Title: Oryza sativa OVP5 – H(+)-exporting diphosphatase [Q75U52]

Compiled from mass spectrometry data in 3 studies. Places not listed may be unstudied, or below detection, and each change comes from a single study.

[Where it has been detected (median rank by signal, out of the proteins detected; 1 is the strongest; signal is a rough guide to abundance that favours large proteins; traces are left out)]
• seed — rank 1900 of 6000 (1 study)
• leaf — rank 2600 of 7700 (2 studies, 2400 to 2900)

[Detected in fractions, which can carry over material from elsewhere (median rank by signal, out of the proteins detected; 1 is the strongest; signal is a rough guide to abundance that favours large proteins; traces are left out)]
• chloroplasts, membranes — rank 97 of 440 (1 study)